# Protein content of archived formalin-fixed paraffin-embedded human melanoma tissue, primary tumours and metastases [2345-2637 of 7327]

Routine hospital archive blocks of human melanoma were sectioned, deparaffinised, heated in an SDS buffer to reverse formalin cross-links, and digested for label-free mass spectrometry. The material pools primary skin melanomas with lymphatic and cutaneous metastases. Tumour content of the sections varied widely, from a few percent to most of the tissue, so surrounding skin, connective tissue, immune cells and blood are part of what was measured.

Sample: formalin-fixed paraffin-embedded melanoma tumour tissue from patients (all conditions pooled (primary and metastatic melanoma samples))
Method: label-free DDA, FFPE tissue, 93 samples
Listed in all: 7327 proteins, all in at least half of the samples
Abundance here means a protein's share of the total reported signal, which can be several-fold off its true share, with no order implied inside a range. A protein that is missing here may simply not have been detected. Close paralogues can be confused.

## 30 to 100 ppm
Gene	Description
ABCF3	ATP-binding cassette sub-family F member 3
ABHD12	Lysophosphatidylserine lipase ABHD12
ACOX1	Peroxisomal acyl-coenzyme A oxidase 1
ACP1	Low molecular weight phosphotyrosine protein phosphatase
ADA	Adenosine deaminase
ADPRS	ADP-ribosylhydrolase ARH3
AFG2B	ATPase family gene 2 protein homolog B
AGFG1	Arf-GAP domain and FG repeat-containing protein 1
AGT	Angiotensinogen
AIDA	Axin interactor, dorsalization-associated protein
AIF1L	Allograft inflammatory factor 1-like
AKR1B10	Aldo-keto reductase family 1 member B10
ALOX5AP	Arachidonate 5-lipoxygenase-activating protein
ANKS1A	Ankyrin repeat and SAM domain-containing protein 1A
AOX1	Aldehyde oxidase
ARAP1	Arf-GAP with Rho-GAP domain, ANK repeat and PH domain-containing protein 1
ARHGEF18	Rho guanine nucleotide exchange factor 18
ATP1B1	Sodium/potassium-transporting ATPase subunit beta-1
ATP5MF	ATP synthase F(0) complex subunit f, mitochondrial
ATP5MG	ATP synthase F(0) complex subunit g, mitochondrial
ATP6V1G1	V-type proton ATPase subunit G 1
BICD2	Protein bicaudal D homolog 2
BMS1	Ribosome biogenesis protein BMS1 homolog
C1QBP	Complement component 1 Q subcomponent-binding protein, mitochondrial
C2	Complement C2
C8A	Complement component C8 alpha chain
CAMK1D	Calcium/calmodulin-dependent protein kinase type 1D
CAMSAP3	Calmodulin-regulated spectrin-associated protein 3
CASK	Peripheral plasma membrane protein CASK
CAVIN2	Caveolae-associated protein 2
CD2AP	CD2-associated protein
CD81	CD81 antigen
CDC73	Parafibromin
CEP295NL	CEP295 N-terminal-like protein
CFI	Complement factor I
CHMP1A	Charged multivesicular body protein 1a
CHMP2B	Charged multivesicular body protein 2b
CHMP4A	Charged multivesicular body protein 4a
CIRBP	Cold-inducible RNA-binding protein
CLPTM1	Putative lipid scramblase CLPTM1
COG5	Conserved oligomeric Golgi complex subunit 5
COG8	Conserved oligomeric Golgi complex subunit 8
COMTD1	Catechol O-methyltransferase domain-containing protein 1
COX6B1	Cytochrome c oxidase subunit 6B1
CPPED1	Serine/threonine-protein phosphatase CPPED1
CSTF2	Cleavage stimulation factor subunit 2
CTSS	Cathepsin S
CTSV	Cathepsin L2
CZIB	CXXC motif containing zinc binding protein
DCK	Deoxycytidine kinase
DCTN4	Dynactin subunit 4
DDX10	Probable ATP-dependent RNA helicase DDX10
DDX18	ATP-dependent RNA helicase DDX18
DHRS7	Dehydrogenase/reductase SDR family member 7
DMAC2L	ATP synthase subunit s, mitochondrial
DNAJA4	DnaJ homolog subfamily A member 4
DNPH1	5-hydroxymethyl-dUMP N-hydrolase
DPP9	Dipeptidyl peptidase 9
DSC2	Desmocollin-2
DUSP23	Dual specificity protein phosphatase 23
DUT	Deoxyuridine 5'-triphosphate nucleotidohydrolase, mitochondrial
EARS2	Nondiscriminating glutamyl-tRNA synthetase EARS2, mitochondrial
EDF1	Endothelial differentiation-related factor 1
EEF1E1	Eukaryotic translation elongation factor 1 epsilon-1
EIF2B3	Translation initiation factor eIF2B subunit gamma
EIF3I	Eukaryotic translation initiation factor 3 subunit I
EMD	Emerin
ENAH	Protein enabled homolog
ENDOD1	Endonuclease domain-containing 1 protein
ENSA	Alpha-endosulfine
ERAP2	Endoplasmic reticulum aminopeptidase 2
EXOC7	Exocyst complex component 7
EXOSC10	Exosome complex component 10
EXOSC6	Exosome complex component MTR3
FADS2	Acyl-CoA 6-desaturase
FAF1	FAS-associated factor 1
FAM98B	Protein FAM98B
FGD4	FYVE, RhoGEF and PH domain-containing protein 4
FLAD1	FAD synthase
FUCA2	Plasma alpha-L-fucosidase
GALNT2	Polypeptide N-acetylgalactosaminyltransferase 2
GATM	Glycine amidinotransferase, mitochondrial
GCDH	Glutaryl-CoA dehydrogenase, mitochondrial
GLIPR2	Golgi-associated plant pathogenesis-related protein 1
GMIP	GEM-interacting protein
GMPPB	Mannose-1-phosphate guanylyltransferase catalytic subunit beta
GMPR2	GMP reductase 2
GNAQ	Guanine nucleotide-binding protein G(q) subunit alpha
GNL1	Guanine nucleotide-binding protein-like 1
GNS	N-acetylglucosamine-6-sulfatase
GOSR2	Golgi SNAP receptor complex member 2
GPX8	Probable glutathione peroxidase 8
GSTM2	Glutathione S-transferase Mu 2
GTF3C1	General transcription factor 3C polypeptide 1
H2AC21	Histone H2A type 2-B
HABP2	Factor VII-activating protease
HAL	Histidine ammonia-lyase
HDGFL2	Hepatoma-derived growth factor-related protein 2
HDHD5	Haloacid dehalogenase-like hydrolase domain-containing 5
HLA-DQB1	HLA class II histocompatibility antigen, DQ beta 1 chain
HMCN1	Hemicentin-1
HNMT	Histamine N-methyltransferase
HNRNPH3	Heterogeneous nuclear ribonucleoprotein H3
HPCAL1	Hippocalcin-like protein 1
HPGD	15-hydroxyprostaglandin dehydrogenase [NAD(+)]
HSF1	Heat shock factor protein 1
HSPA12A	Heat shock 70 kDa protein 12A
IGHV3-74	Immunoglobulin heavy variable 3-74
IL4I1	L-amino-acid oxidase
ILKAP	Integrin-linked kinase-associated serine/threonine phosphatase 2C
IRGQ	Immunity-related GTPase family Q protein
ISG15	Ubiquitin-like protein ISG15
ISOC1	Isochorismatase domain-containing protein 1
ISYNA1	Inositol-3-phosphate synthase 1
ITGA5	Integrin alpha-5
ITGB5	Integrin beta-5
IVD	Isovaleryl-CoA dehydrogenase, mitochondrial
JCHAIN	Immunoglobulin J chain
LANCL1	Glutathione S-transferase LANCL1
LARS2	Leucine--tRNA ligase, mitochondrial
LCP2	Lymphocyte cytosolic protein 2
LIN7C	Protein lin-7 homolog C
LMF2	Lipase maturation factor 2
LNPK	Endoplasmic reticulum junction formation protein lunapark
LSG1	Large subunit GTPase 1 homolog
LSM6	U6 snRNA-associated Sm-like protein LSm6
LUC7L3	Luc7-like protein 3
LY6D	Lymphocyte antigen 6D
LYPLA1	Acyl-protein thioesterase 1
LYPLA2	Acyl-protein thioesterase 2
LZIC	Protein LZIC
LZTFL1	Leucine zipper transcription factor-like protein 1
M6PR	Cation-dependent mannose-6-phosphate receptor
MAD2L1	Mitotic spindle assembly checkpoint protein MAD2A
MAIP1	m-AAA protease-interacting protein 1, mitochondrial
MAN2A1	Alpha-mannosidase 2
MAN2C1	Alpha-mannosidase 2C1
MAP2	Microtubule-associated protein 2
MAP2K3	Dual specificity mitogen-activated protein kinase kinase 3
MAPRE2	Microtubule-associated protein RP/EB family member 2
MAPRE3	Microtubule-associated protein RP/EB family member 3
MARCKSL1	MARCKS-related protein
MCTS1	Malignant T-cell-amplified sequence 1
MELTF	Melanotransferrin
MGST3	Glutathione S-transferase 3, mitochondrial
MLKL	Mixed lineage kinase domain-like protein
MON2	Protein MON2 homolog
MRI1	Methylthioribose-1-phosphate isomerase
MRPL22	Large ribosomal subunit protein uL22m
MRPL39	Large ribosomal subunit protein mL39
MS4A1	B-lymphocyte antigen CD20
MTCH1	Mitochondrial carrier homolog 1
MYCBP2	E3 ubiquitin-protein ligase MYCBP2
MYDGF	Myeloid-derived growth factor
MYG1	MYG1 exonuclease
MYH1	Myosin-1
MYH7	Myosin-7
MYO1E	Unconventional myosin-Ie
NAA25	N-alpha-acetyltransferase 25, NatB auxiliary subunit
NDRG2	Protein NDRG2
NDUFA10	NADH dehydrogenase [ubiquinone] 1 alpha subcomplex subunit 10, mitochondrial
NDUFA4L2	NADH dehydrogenase [ubiquinone] 1 alpha subcomplex subunit 4-like 2
NDUFA6	NADH dehydrogenase [ubiquinone] 1 alpha subcomplex subunit 6
NEK7	Serine/threonine-protein kinase Nek7
NEMF	Ribosome quality control complex subunit NEMF
NIPBL	Nipped-B-like protein
NMI	N-myc-interactor
NPC2	NPC intracellular cholesterol transporter 2
NPLOC4	Nuclear protein localization protein 4 homolog
NRP1	Neuropilin-1
NSDHL	Sterol-4-alpha-carboxylate 3-dehydrogenase, decarboxylating
NT5DC3	5'-nucleotidase domain-containing protein 3
NT5E	5'-nucleotidase
NUDCD1	NudC domain-containing protein 1
NUP88	Nuclear pore complex protein Nup88
OBSCN	Obscurin
OGT	UDP-N-acetylglucosamine--peptide N-acetylglucosaminyltransferase 110 kDa subunit
PABPN1	Polyadenylate-binding protein 2
PAFAH1B3	Platelet-activating factor acetylhydrolase IB subunit alpha1
PALMD	Palmdelphin
PAPSS2	Bifunctional 3'-phosphoadenosine 5'-phosphosulfate synthase 2
PAXX	Protein PAXX
PDP1	[Pyruvate dehydrogenase [acetyl-transferring]]-phosphatase 1, mitochondrial
PFDN1	Prefoldin subunit 1
PGLYRP2	N-acetylmuramoyl-L-alanine amidase
PGRMC2	Membrane-associated progesterone receptor component 2
PIR	Pirin
PKN1	Serine/threonine-protein kinase N1
PLEKHO2	Pleckstrin homology domain-containing family O member 2
PNO1	RNA-binding protein PNO1
PODN	Podocan
POGLUT3	Protein O-glucosyltransferase 3
PPFIBP1	Liprin-beta-1
PPP1R2	Protein phosphatase inhibitor 2
PRAF2	PRA1 family protein 2
PREPL	Prolyl endopeptidase-like
PRRC1	Protein PRRC1
PRTN3	Myeloblastin
PSMD9	26S proteasome non-ATPase regulatory subunit 9
PTCD3	Small ribosomal subunit protein mS39
PTGDS	Prostaglandin-H2 D-isomerase
PTGES2	Prostaglandin E synthase 2
PTK7	Inactive tyrosine-protein kinase 7
PTPN12	Tyrosine-protein phosphatase non-receptor type 12
PXN	Paxillin
QKI	KH domain-containing RNA-binding protein QKI
QNG1	Queuosine 5'-phosphate N-glycosylase/hydrolase
RAB25	Ras-related protein Rab-25
RAP2B	Ras-related protein Rap-2b
RBM10	RNA-binding protein 10
RBM12	RNA-binding protein 12
RBM12B	RNA-binding protein 12B
RBM26	RNA-binding protein 26
RFC4	Replication factor C subunit 4
RIC8A	Chaperone Ric-8A
RNASET2	Ribonuclease T2
RPL37	Large ribosomal subunit protein eL37
RPP30	Ribonuclease P protein subunit p30
RPS29	Small ribosomal subunit protein uS14
RPS6KA5	Ribosomal protein S6 kinase alpha-5
RRM2B	Ribonucleoside-diphosphate reductase subunit M2 B
RRP9	U3 small nucleolar RNA-interacting protein 2
RTCA	RNA 3'-terminal phosphate cyclase
S100A2	Protein S100-A2
SBF1	Myotubularin-related protein 5
SCEL	Sciellin
SCO1	Protein SCO1 homolog, mitochondrial
SCYL1	N-terminal kinase-like protein
SDE2	Splicing regulator SDE2
SEC62	Translocation protein SEC62
SEPTIN6	Septin-6
SHMT1	Serine hydroxymethyltransferase, cytosolic
SHTN1	Shootin-1
SLC25A22	Mitochondrial glutamate carrier 1
SLC25A4	ADP/ATP translocase 1
SLTM	SAFB-like transcription modulator
SMARCA4	SWI/SNF-related matrix-associated actin-dependent regulator of chromatin subfamily A member 4
SMC4	Structural maintenance of chromosomes protein 4
SMU1	WD40 repeat-containing protein SMU1
SNX27	Sorting nexin-27
SNX9	Sorting nexin-9
SP100	Nuclear autoantigen Sp-100
SP110	Sp110 nuclear body protein
SPCS2	Signal peptidase complex subunit 2
SPR	Sepiapterin reductase
SRPRB	Signal recognition particle receptor subunit beta
SRSF10	Serine/arginine-rich splicing factor 10
STAM2	Signal transducing adapter molecule 2
STAMBP	STAM-binding protein
STAT6	Signal transducer and activator of transcription 6
STAU1	Double-stranded RNA-binding protein Staufen homolog 1
STIM1	Stromal interaction molecule 1
SUMO3	Small ubiquitin-related modifier 3
SUPT5H	Transcription elongation factor SPT5
SURF6	Surfeit locus protein 6
TBC1D5	TBC1 domain family member 5
TBXAS1	Thromboxane-A synthase
THUMPD3	tRNA (guanine(6)-N(2))-methyltransferase THUMP3
TIMM50	Mitochondrial import inner membrane translocase subunit TIM50
TIMP1	Metalloproteinase inhibitor 1
TJP2	Tight junction protein 2
TMED2	Transmembrane emp24 domain-containing protein 2
TMEM126A	Transmembrane protein 126A
TMEM201	Transmembrane protein 201
TMX3	Protein disulfide-isomerase TMX3
TNS3	Tensin-3
TP53BP1	TP53-binding protein 1
TPPP3	Tubulin polymerization-promoting protein family member 3
TRAF3IP3	TRAF3-interacting JNK-activating modulator
TRIM47	E3 ubiquitin-protein ligase TRIM47
TRIM56	E3 ubiquitin-protein ligase TRIM56
TRIP10	Cdc42-interacting protein 4
TSFM	Elongation factor Ts, mitochondrial
TSG101	Tumor susceptibility gene 101 protein
TUBA8	Tubulin alpha-8 chain
TXNL1	Thioredoxin-like protein 1
UBE2D2	Ubiquitin-conjugating enzyme E2 D2
UBE3C	Ubiquitin-protein ligase E3C
UBL4A	Ubiquitin-like protein 4A
UBLCP1	Ubiquitin-like domain-containing CTD phosphatase 1
UBQLN2	Ubiquilin-2
UBXN4	UBX domain-containing protein 4
VAMP3	Vesicle-associated membrane protein 3
VAMP8	Vesicle-associated membrane protein 8
VCPIP1	Deubiquitinating protein VCPIP1
VWA1	von Willebrand factor A domain-containing protein 1
WASH2P	WAS protein family homolog 2
WBP11	WW domain-binding protein 11
WDR37	WD repeat-containing protein 37
WRNIP1	ATPase WRNIP1
YAP1	Transcriptional coactivator YAP1
YLPM1	YLP motif-containing protein 1
ZRANB2	Zinc finger Ran-binding domain-containing protein 2